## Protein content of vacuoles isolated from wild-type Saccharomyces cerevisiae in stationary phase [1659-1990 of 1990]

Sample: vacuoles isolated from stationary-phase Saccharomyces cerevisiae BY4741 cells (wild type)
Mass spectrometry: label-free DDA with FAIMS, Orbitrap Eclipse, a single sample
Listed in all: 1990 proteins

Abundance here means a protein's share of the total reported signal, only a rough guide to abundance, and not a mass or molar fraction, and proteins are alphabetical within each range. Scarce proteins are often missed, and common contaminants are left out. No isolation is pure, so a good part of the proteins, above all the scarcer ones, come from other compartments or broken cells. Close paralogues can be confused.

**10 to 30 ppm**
ADA2 SAGA complex subunit ADA2  annotated in: nucleus
AGP1 General amino acid permease AGP1  annotated in: cell membrane
AIM41 Altered inheritance of mitochondria protein 41, mitochondrial  annotated in: mitochondrion
AIM46 Altered inheritance of mitochondria protein 46, mitochondrial  annotated in: mitochondrion
AIP1 Actin-interacting protein 1  annotated in: cytoplasm and cytoskeleton
ALY2 Arrestin-related trafficking adapter 3  annotated in: cytoplasm
ARC40 Actin-related protein 2/3 complex subunit 1  annotated in: cytoplasm and cytoskeleton
ARG7 Arginine biosynthesis bifunctional protein ArgJ, mitochondrial  annotated in: mitochondrion
ARO4 Phospho-2-dehydro-3-deoxyheptonate aldolase, tyrosine-inhibited
ASI3 Probable ERAD-associated E3 ubiquitin-protein ligase ASI1  annotated in: nucleus
ATG14 Autophagy-related protein 14  annotated in: preautophagosomal structure membrane and vacuole
ATG19 Autophagy-related protein 19  annotated in: preautophagosomal structure membrane
ATG34 Autophagy-related protein 34  annotated in: preautophagosomal structure membrane
ATP11 Protein ATP11, mitochondrial  annotated in: mitochondrion
BBP1 Spindle pole component BBP1  annotated in: cytoplasm and cytoskeleton
BDF1 Bromodomain-containing factor 1  annotated in: nucleus
BDH2 Probable diacetyl reductase [(R)-acetoin forming] 2  annotated in: cytoplasm and nucleus
BEM3 GTPase-activating protein BEM3  annotated in: cytoplasm
BET3 Trafficking protein particle complex subunit BET3  annotated in: Golgi and endoplasmic reticulum
BOI1 BEM1-interacting protein 1  annotated in: bud and bud neck
BPH1 Beige protein homolog 1  annotated in: cytoplasm and membrane
BRE1 E3 ubiquitin-protein ligase BRE1  annotated in: nucleus
BSD2 Metal homeostatis protein BSD2  annotated in: endoplasmic reticulum and vacuole
CAB4 Phosphopantetheine adenylyltransferase  annotated in: cytoplasm and nucleus
CEG1 mRNA-capping enzyme subunit alpha  annotated in: nucleus
CHS3 Chitin synthase 3  annotated in: cell membrane and bud neck
COX13 Cytochrome c oxidase subunit 13, mitochondrial  annotated in: mitochondrion
CSE2 Mediator of RNA polymerase II transcription subunit 9  annotated in: nucleus
CTT1 Catalase T  annotated in: cytoplasm
DAD3 DASH complex subunit DAD3  annotated in: nucleus and cytoplasm
DBP9 ATP-dependent RNA helicase DBP9  annotated in: nucleus and nucleolus
DCW1 Mannan endo-1,6-alpha-mannosidase DCW1  annotated in: cell membrane
DNF1 Phospholipid-transporting ATPase DNF1  annotated in: cell membrane and endosome membrane
DOA4 Ubiquitin carboxyl-terminal hydrolase 4  annotated in: cytoplasm and late endosome membrane
EFR3 Protein EFR3
EIS1 Eisosome protein 1  annotated in: cytoplasmic granule and cell membrane
ERG29 Ergosterol biosynthesis protein 29  annotated in: endoplasmic reticulum
ERG7 Lanosterol synthase ERG7  annotated in: lipid droplet and endoplasmic reticulum
ERV2 FAD-linked sulfhydryl oxidase ERV2  annotated in: endoplasmic reticulum
FAR3 Factor arrest protein 3  annotated in: endoplasmic reticulum
FLC2 Flavin carrier protein 2  annotated in: endoplasmic reticulum
FMP41 Oxaloacetate tautomerase FMP41, mitochondrial  annotated in: mitochondrion
FUS3 Mitogen-activated protein kinase FUS3  annotated in: nucleus and cytoplasm
GAL83 SNF1 protein kinase subunit beta-3  annotated in: cytoplasm and nucleus
GCN20 Protein GCN20
GPI10 GPI mannosyltransferase 3  annotated in: endoplasmic reticulum
GRX6 Monothiol glutaredoxin-6  annotated in: vacuole
HFL1 Vacuole membrane protein HFL1  annotated in: vacuole
HIS6 1-(5-phosphoribosyl)-5-[(5-phosphoribosylamino)methylideneamino] imidazole-4-carboxamide isomerase  annotated in: cytoplasm
HXT4 Low-affinity glucose transporter HXT4  annotated in: cell membrane
IES5 Ino eighty subunit 5  annotated in: nucleus
IMH1 Golgin IMH1  annotated in: cytoplasm and Golgi
IMP2' Sugar utilization regulatory protein IMP2
IPI3 Pre-rRNA-processing protein IPI3  annotated in: nucleus
IRC20 Uncharacterized ATP-dependent helicase IRC20  annotated in: nucleus
IRR1 Cohesin subunit SCC3  annotated in: nucleus and chromosome
ITR1 Myo-inositol transporter 1  annotated in: cell membrane
KRI1 Protein KRI1  annotated in: nucleus and nucleolus
KTR7 Probable mannosyltransferase KTR7  annotated in: membrane
LAG1 Ceramide synthase LAG1  annotated in: endoplasmic reticulum
LSM6 LSM complex subunit LSM6  annotated in: cytoplasm and nucleus
LST7 Protein LST7
MAK5 ATP-dependent RNA helicase MAK5  annotated in: nucleus and nucleolus
MCM4 DNA replication licensing factor MCM4  annotated in: nucleus
MPS3 Spindle pole body assembly component MPS3  annotated in: nucleus and cytoplasm
MSC6 Meiotic sister-chromatid recombination protein 6, mitochondrial  annotated in: mitochondrion
MTC5 Maintenance of telomere capping protein 5  annotated in: vacuole
NET1 Nucleolar protein NET1  annotated in: nucleus and nucleolus
NHP10 Non-histone protein 10  annotated in: nucleus
NNF2 Protein NNF2  annotated in: endoplasmic reticulum
NOP13 Nucleolar protein 13  annotated in: nucleus and nucleolus
NPR1 Nitrogen permease reactivator protein  annotated in: cytoplasm
NUP82 Nucleoporin NUP82  annotated in: nucleus and nuclear pore complex
OAF1 Oleate-activated transcription factor 1  annotated in: nucleus
ORC2 Origin recognition complex subunit 2  annotated in: nucleus
PAF1 RNA polymerase II-associated protein 1  annotated in: nucleus and nucleoplasm
PAT1 Deadenylation-dependent mRNA-decapping factor PAT1  annotated in: cytoplasm and nucleus
PIN3 [PSI+] inducibility protein 3  annotated in: cytoplasm and nucleus
PKC1 Protein kinase C-like 1
PKR1 V-type ATPase assembly factor PKR1  annotated in: endoplasmic reticulum
PMT5 Dolichyl-phosphate-mannose--protein mannosyltransferase 5  annotated in: endoplasmic reticulum
PRM4 Pheromone-regulated membrane protein 4  annotated in: membrane
PWP1 Periodic tryptophan protein 1
QRI1 UDP-N-acetylglucosamine pyrophosphorylase  annotated in: cytoplasm
RAD3 General transcription and DNA repair factor IIH helicase subunit XPD/RAD3  annotated in: nucleus
RCK2 Serine/threonine-protein kinase RCK2  annotated in: cytoplasm
RCL1 rRNA processing protein RCL1  annotated in: nucleus and nucleolus
REB1 DNA-binding protein REB1  annotated in: nucleus
REP1 Partitioning protein REP1  annotated in: nucleus
RFC1 Replication factor C subunit 1  annotated in: nucleus
RFC3 Replication factor C subunit 3  annotated in: nucleus
RHO2 GTP-binding protein RHO2  annotated in: cell membrane
RIM11 Serine/threonine-protein kinase RIM11/MSD1
RIM20 pH-response regulator protein palA/RIM20  annotated in: cytoplasm and nucleus
RPC53 DNA-directed RNA polymerase III subunit RPC4  annotated in: nucleus
RPC82 DNA-directed RNA polymerase III subunit RPC3  annotated in: cytoplasm and nucleus
RRP8 25S rRNA (adenine(645)-N(1))-methyltransferase  annotated in: nucleus and nucleolus
RSA4 Ribosome assembly protein 4  annotated in: nucleus and nucleolus
RSC2 Chromatin structure-remodeling complex subunit RSC2  annotated in: nucleus
RSC30 Chromatin structure-remodeling complex protein RSC30  annotated in: nucleus
SAP30 Transcriptional regulatory protein SAP30  annotated in: nucleus
SDS24 Protein SDS24  annotated in: cytoplasm
SEC15 Exocyst complex component SEC15  annotated in: cytoplasm and cell membrane
SEI1 Seipin  annotated in: endoplasmic reticulum
SFM1 Protein arginine N-methyltransferase SFM1  annotated in: cytoplasm
SGN1 RNA-binding protein SGN1  annotated in: cytoplasm
SKN7 Transcription factor SKN7  annotated in: nucleus
SLI1 N-acetyltransferase SLI1  annotated in: endoplasmic reticulum
SNF2 Transcription regulatory protein SNF2  annotated in: nucleus
SNF4 5'-AMP-activated protein kinase subunit gamma  annotated in: nucleus and cytoplasm
SNF5 SWI/SNF chromatin-remodeling complex subunit SNF5  annotated in: nucleus
SNX4 Sorting nexin-4  annotated in: cytoplasm and cytosol
SOL3 6-phosphogluconolactonase 3  annotated in: cytoplasm and nucleus
SPB1 27S pre-rRNA (guanosine(2922)-2'-O)-methyltransferase  annotated in: nucleus and nucleolus
SRB4 Mediator of RNA polymerase II transcription subunit 17  annotated in: nucleus
SRP101 Signal recognition particle receptor subunit alpha homolog  annotated in: endoplasmic reticulum
SSA3 Heat shock protein SSA3  annotated in: cytoplasm
SSF1 Ribosome biogenesis protein SSF1  annotated in: nucleus and nucleolus
STE14 Protein-S-isoprenylcysteine O-methyltransferase  annotated in: endoplasmic reticulum
SWD2 COMPASS component SWD2  annotated in: nucleus and chromosome
TAF10 SAGA complex/transcription factor TFIID complex subunit TAF10  annotated in: nucleus
TIF3 Eukaryotic translation initiation factor 4B
TIF34 Eukaryotic translation initiation factor 3 subunit I  annotated in: cytoplasm
TLG1 t-SNARE affecting a late Golgi compartment protein 1  annotated in: Golgi and early endosome membrane
TUB2 Tubulin beta chain  annotated in: cytoplasm and cytoskeleton
UBP13 Ubiquitin carboxyl-terminal hydrolase 13
UBP2 Ubiquitin carboxyl-terminal hydrolase 2
UFD1 Ubiquitin fusion degradation protein 1
UIP3 ULP1-interacting protein 3  annotated in: nucleus and cell membrane
USO1 Intracellular protein transport protein USO1  annotated in: cytoplasm and cytoskeleton
UTP10 U3 small nucleolar RNA-associated protein 10  annotated in: nucleus and nucleolus
UTP20 U3 small nucleolar RNA-associated protein 20  annotated in: cytoplasm and nucleus
UTP4 U3 small nucleolar RNA-associated protein 4  annotated in: nucleus and nucleolus
UTP7 U3 small nucleolar RNA-associated protein 7  annotated in: nucleus and nucleolus
UTP8 U3 small nucleolar RNA-associated protein 8  annotated in: nucleus and nucleolus
UTR1 NAD(+) kinase
VPS4 Vacuolar protein sorting-associated protein 4  annotated in: endosome membrane
VPS75 Vacuolar protein sorting-associated protein 75  annotated in: nucleus
VTH1 VPS10 homolog 1  annotated in: Golgi and endosome membrane
YEH2 Sterol esterase 2  annotated in: cell membrane
YJR142W Uncharacterized protein YJR142W
YLR460C Uncharacterized protein YLR460C
YME2 Mitochondrial escape protein 2  annotated in: mitochondrion
YPC1 Alkaline ceramidase YPC1  annotated in: endoplasmic reticulum
YPR147C Lipid droplet-associated triacylglycerol lipase  annotated in: lipid droplet and membrane
YSP2 Membrane-anchored lipid-binding protein YSP2  annotated in: mitochondrion and endoplasmic reticulum

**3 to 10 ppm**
AIM14 Probable metalloreductase AIM14  annotated in: membrane
AKL1 Serine/threonine-protein kinase AKL1
ANT1 Peroxisomal adenine nucleotide transporter 1  annotated in: peroxisome
APN1 Apurinic-apyrimidinic endonuclease 1  annotated in: nucleus
ARL3 ADP-ribosylation factor-like protein 3  annotated in: Golgi
ARP5 Actin-related protein 5  annotated in: nucleus
ARX1 Probable metalloprotease ARX1  annotated in: cytoplasm and nucleus
ASG1 Activator of stress genes 1  annotated in: nucleus
BAP2 Leu/Val/Ile amino-acid permease  annotated in: cell membrane
BRE5 UBP3-associated protein BRE5
BUL1 Ubiquitin ligase-binding protein BUL1  annotated in: cytoplasm
CAR1 Arginase
CAT8 Regulatory protein CAT8  annotated in: nucleus
CDC31 Cell division control protein 31  annotated in: nucleus and cytoplasm
CDC50 Phospholipid-transporting ATPase accessory subunit CDC50  annotated in: Golgi and late endosome membrane
CHS1 Chitin synthase 1  annotated in: cell membrane
CMK2 Calcium/calmodulin-dependent protein kinase II
COS8 Protein COS8  annotated in: membrane
COS9 Protein COS9  annotated in: membrane
COX5B Cytochrome c oxidase subunit 5B, mitochondrial  annotated in: mitochondrion
COY1 Protein CASP  annotated in: Golgi
CPR8 Peptidyl-prolyl cis-trans isomerase CYP8
CYR1 Adenylate cyclase
DAM1 DASH complex subunit DAM1  annotated in: nucleus and cytoplasm
DBP1 ATP-dependent RNA helicase DBP1  annotated in: cytoplasm
DBP10 ATP-dependent RNA helicase DBP10  annotated in: nucleus and nucleolus
DBP3 ATP-dependent RNA helicase DBP3  annotated in: nucleus and nucleolus
DJP1 DnaJ-like protein 1  annotated in: cytoplasm
DMA1 E3 ubiquitin-protein ligase DMA1  annotated in: cytoplasm
DNF3 Probable phospholipid-transporting ATPase DNF3  annotated in: Golgi and endosome membrane
DNM1 Dynamin-related protein DNM1  annotated in: mitochondrion
EAF3 Chromatin modification-related protein EAF3  annotated in: nucleus
EMG1 Ribosomal RNA small subunit methyltransferase NEP1  annotated in: nucleus and nucleolus
ESC1 Silent chromatin protein ESC1  annotated in: nucleus
FPS1 Glycerol uptake/efflux facilitator protein  annotated in: membrane
FUN12 Eukaryotic translation initiation factor 5B  annotated in: cytoplasm
GCN5 Histone acetyltransferase GCN5  annotated in: nucleus and cytoplasm
GIS4 Protein GIS4  annotated in: cytoplasm
GND2 6-phosphogluconate dehydrogenase, decarboxylating 2
GPI12 N-acetylglucosaminyl-phosphatidylinositol de-N-acetylase  annotated in: endoplasmic reticulum
GRX3 Monothiol glutaredoxin-3
GSM1 Glucose starvation modulator protein 1  annotated in: nucleus
GUK1 Guanylate kinase
HEH2 Inner nuclear membrane protein HEH2  annotated in: nucleus
HEM2 Delta-aminolevulinic acid dehydratase
HOS3 Histone deacetylase HOS3  annotated in: nucleus
HSL7 Protein arginine N-methyltransferase HSL7  annotated in: bud neck
HTL1 High temperature lethal protein 1  annotated in: nucleus
HXT2 High-affinity glucose transporter HXT2  annotated in: membrane
IES3 Ino eighty subunit 3  annotated in: nucleus
IES4 Ino eighty subunit 4  annotated in: nucleus
INP53 Polyphosphatidylinositol phosphatase INP53  annotated in: cytoplasm
KTD1 Protein-toxin resistance protein KTD1  annotated in: vacuole and Golgi
LDB7 Chromatin structure-remodeling complex protein RSC14  annotated in: nucleus
LSB5 LAS seventeen-binding protein 5  annotated in: cytoplasm and cell cortex
MAK11 Protein MAK11  annotated in: nucleus and nucleolus
MCH1 Probable transporter MCH1  annotated in: vacuole
MIT1 Transcriptional regulator MIT1  annotated in: cytoplasm and nucleus
MMM1 Maintenance of mitochondrial morphology protein 1  annotated in: endoplasmic reticulum
MPS2 Monopolar spindle protein 2  annotated in: nucleus and cytoplasm
MRN1 RNA-binding protein MRN1  annotated in: cytoplasm
MSH6 DNA mismatch repair protein MSH6  annotated in: nucleus
MYO4 Myosin-4  annotated in: bud
NAN1 NET1-associated nuclear protein 1  annotated in: nucleus and nucleolus
NOT3 General negative regulator of transcription subunit 3  annotated in: cytoplasm and nucleus
NSI1 RNA polymerase I termination factor  annotated in: nucleus and nucleolus
NUG1 Nuclear GTP-binding protein NUG1  annotated in: nucleus
ORC5 Origin recognition complex subunit 5  annotated in: nucleus
PBP4 Protein PBP4  annotated in: cytoplasm and nucleus
PDR1 Transcription factor PDR1  annotated in: nucleus
PDS5 Sister chromatid cohesion protein PDS5  annotated in: nucleus
PGA1 GPI mannosyltransferase 2 subunit PGA1  annotated in: endoplasmic reticulum
PMA2 Plasma membrane ATPase 2  annotated in: cell membrane
PNG1 Peptide-N(4)-(N-acetyl-beta-glucosaminyl)asparagine amidase  annotated in: cytoplasm and nucleus
POL12 DNA polymerase alpha subunit B  annotated in: nucleus
PPA2 Inorganic pyrophosphatase, mitochondrial  annotated in: mitochondrion
PPH22 Serine/threonine-protein phosphatase PP2A-2 catalytic subunit
PRM15 Phosphoribomutase  annotated in: cytoplasm and nucleus
PSP2 Protein PSP2  annotated in: cytoplasm and p-body
PSR1 Phosphatase PSR1  annotated in: cell membrane
PTP1 Tyrosine-protein phosphatase 1  annotated in: cytoplasm
QCR6 Cytochrome b-c1 complex subunit 6, mitochondrial  annotated in: mitochondrion
RBG2 Ribosome-interacting GTPase 2  annotated in: cytoplasm
RBL2 Tubulin-specific chaperone A  annotated in: cytoplasm and cytoskeleton
RFC4 Replication factor C subunit 4  annotated in: nucleus
RGD1 RHO GTPase-activating protein RGD1  annotated in: cytoplasm
RIB4 6,7-dimethyl-8-ribityllumazine synthase  annotated in: mitochondrion
RPA34 DNA-directed RNA polymerase I subunit RPA34  annotated in: nucleus and nucleolus
RRN10 RNA polymerase I-specific transcription initiation factor RRN10  annotated in: nucleus and nucleolus
RSC4 Chromatin structure-remodeling complex subunit RSC4  annotated in: nucleus
RSC58 Chromatin structure-remodeling complex protein RSC58  annotated in: nucleus
RTK1 Probable serine/threonine-protein kinase RTK1
RXT2 Transcriptional regulatory protein RXT2  annotated in: nucleus
SAF1 SCF-associated factor 1
SEC22 Protein transport protein SEC22  annotated in: membrane and endoplasmic reticulum
SEC3 Exocyst complex component SEC3
SEF1 Putative transcription factor SEF1  annotated in: nucleus
SFH5 Phosphatidylinositol transfer protein SFH5  annotated in: cytoplasm and endoplasmic reticulum
SFK1 Protein SFK1  annotated in: cell membrane
SGF29 SAGA complex subunit SGF29  annotated in: nucleus
SHE3 SWI5-dependent HO expression protein 3  annotated in: endoplasmic reticulum
SIF2 SIR4-interacting protein SIF2  annotated in: nucleus
SMC2 Structural maintenance of chromosomes protein 2  annotated in: nucleus and cytoplasm
SMC3 Structural maintenance of chromosomes protein 3  annotated in: nucleus and chromosome
SMX3 Small nuclear ribonucleoprotein F  annotated in: nucleus and cytoplasm
SPC42 Spindle pole body component SPC42  annotated in: nucleus and cytoplasm
SPT15 TATA-box-binding protein  annotated in: nucleus
SPT3 SAGA complex subunit SPT3  annotated in: nucleus and cytoplasm
SPT7 SAGA complex subunit SPT7  annotated in: nucleus
SRB2 Mediator of RNA polymerase II transcription subunit 20  annotated in: nucleus
SRP68 Signal recognition particle subunit SRP68  annotated in: cytoplasm and nucleus
STT4 Phosphatidylinositol 4-kinase STT4
STU2 Protein STU2  annotated in: cytoplasm and cytoskeleton
SUI1 Eukaryotic translation initiation factor eIF-1
SUM1 Suppressor of mar1-1 protein  annotated in: nucleus
SWC4 SWR1-complex protein 4  annotated in: nucleus
SWI6 Regulatory protein SWI6  annotated in: nucleus and cytoplasm
TAF7 Transcription initiation factor TFIID subunit 7  annotated in: nucleus
TBF1 Protein TBF1  annotated in: nucleus and chromosome
TFC1 Transcription factor tau 95 kDa subunit  annotated in: nucleus
TFC7 Transcription factor tau 55 kDa subunit  annotated in: nucleus
TLG2 t-SNARE affecting a late Golgi compartment protein 2  annotated in: Golgi and endosome membrane
TMN2 Transmembrane 9 superfamily member 2  annotated in: vacuole
TMN3 Transmembrane 9 superfamily member 3  annotated in: Golgi
TPO5 Polyamine transporter TPO5  annotated in: Golgi
TRE1 Uncharacterized protein TRE1  annotated in: cell membrane
UFD2 E4 ubiquitin-protein ligase UFD2  annotated in: cytoplasm and nucleus
URA7 CTP synthase 1
UTP13 U3 small nucleolar RNA-associated protein 13  annotated in: nucleus and nucleolus
VPS53 Vacuolar protein sorting-associated protein 53  annotated in: Golgi and endosome membrane
VPS64 Vacuolar protein sorting-associated protein 64  annotated in: endoplasmic reticulum
YAF9 Protein AF-9 homolog  annotated in: cytoplasm and nucleus
YBR137W UPF0303 protein YBR137W  annotated in: cytoplasm
YCK1 Casein kinase I homolog 1  annotated in: cell membrane and mitochondrion
YCR061W Uncharacterized membrane protein YCR061W  annotated in: membrane
YDL180W Uncharacterized membrane protein YDL180W  annotated in: vacuole
YGR237C Uncharacterized protein YGR237C
YNL320W Uncharacterized membrane protein YNL320W  annotated in: mitochondrion
YNR048W Phospholipid-transporting ATPase accessory subunit CRF1  annotated in: Golgi
YPL150W Putative serine/threonine-protein kinase YPL150W

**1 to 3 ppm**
ATF2 Alcohol O-acetyltransferase 2  annotated in: lipid droplet and endoplasmic reticulum
CBF1 Centromere-binding protein 1  annotated in: nucleus and mitochondrion
CHA1 Catabolic L-serine/threonine dehydratase  annotated in: mitochondrion
COA3 Cytochrome c oxidase assembly factor 3, mitochondrial  annotated in: mitochondrion
CSM1 Monopolin complex subunit CSM1  annotated in: nucleus and nucleolus
CUE1 Coupling of ubiquitin conjugation to ER degradation protein 1  annotated in: endoplasmic reticulum
DCR2 Phosphatase DCR2  annotated in: cytoplasm
DRS2 Phospholipid-transporting ATPase DRS2  annotated in: Golgi and endosome membrane
EAF1 Chromatin modification-related protein EAF1  annotated in: nucleus
ERP4 Protein ERP4  annotated in: endoplasmic reticulum
FHL1 Pre-rRNA-processing protein FHL1  annotated in: nucleus
FPK1 Flippase kinase 1  annotated in: cytoplasm and cell membrane
HEM14 Protoporphyrinogen oxidase  annotated in: mitochondrion
HFI1 SAGA complex subunit HFI1  annotated in: nucleus
HIR2 Protein HIR2  annotated in: nucleus and chromosome
HPR1 THO complex subunit HPR1  annotated in: nucleus
HPT1 Hypoxanthine-guanine phosphoribosyltransferase  annotated in: cytoplasm and nucleus
IOC3 ISWI one complex protein 3  annotated in: nucleus
LYP1 Lysine-specific permease  annotated in: membrane
MED4 Mediator of RNA polymerase II transcription subunit 4  annotated in: nucleus
NCE102 Non-classical export protein 2  annotated in: cell membrane
NOP4 Nucleolar protein 4  annotated in: nucleus and nucleolus
NOT5 General negative regulator of transcription subunit 5  annotated in: cytoplasm and nucleus
ORC6 Origin recognition complex subunit 6  annotated in: nucleus
OXR1 Oxidation resistance protein 1  annotated in: mitochondrion
PDP3 NuA3 HAT complex component PDP3  annotated in: nucleus and cytoplasm
PHO87 Inorganic phosphate transporter PHO87  annotated in: membrane
PHO90 Low-affinity phosphate transporter PHO90  annotated in: membrane
QDR2 Quinidine resistance protein 2  annotated in: cell membrane
RET1 DNA-directed RNA polymerase III subunit RPC2  annotated in: nucleus
RIX1 Pre-rRNA-processing protein RIX1  annotated in: nucleus
SIR2 NAD-dependent histone deacetylase SIR2  annotated in: nucleus and nucleolus
SKG6 Protein SKG6  annotated in: membrane
SLY1 Protein SLY1  annotated in: cytoplasm and membrane
STE6 Alpha-factor-transporting ATPase  annotated in: membrane
TPO1 Polyamine transporter 1  annotated in: cell membrane
URB2 Nucleolar pre-ribosomal-associated protein 2  annotated in: nucleus and nucleolus
UTP9 U3 small nucleolar RNA-associated protein 9  annotated in: nucleus and nucleolus
VID22 Vacuolar import and degradation protein 22  annotated in: cell membrane and nucleus
YGR126W Uncharacterized protein YGR126W
YMR295C Uncharacterized protein YMR295C

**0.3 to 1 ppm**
GNP1 High-affinity glutamine permease  annotated in: mitochondrion
MTW1 Kinetochore-associated protein MTW1  annotated in: chromosome and centromere
NUT1 Mediator of RNA polymerase II transcription subunit 5  annotated in: nucleus
ORC1 Origin recognition complex subunit 1  annotated in: nucleus
REP2 Partitioning protein REP2  annotated in: nucleus